Title: YP_874373.1, hypothetical protein PhtrCp016 (chloroplast), Phaeodactylum tricornutum

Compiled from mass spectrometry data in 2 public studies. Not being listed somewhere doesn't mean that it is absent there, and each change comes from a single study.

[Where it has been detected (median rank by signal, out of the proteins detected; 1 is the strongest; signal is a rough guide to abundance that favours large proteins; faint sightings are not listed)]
- cultured cells [#1700 of 4000 (2 studies, 1200 to 2200)]
- cultured cells (Phaeodactylum tricornutum with Marinobacter sp.) [#2700 of 4300 (1 study)]
- cultured cells (Phaeodactylum tricornutum with Rhodophyticola sp.) [#2800 of 4600 (1 study)]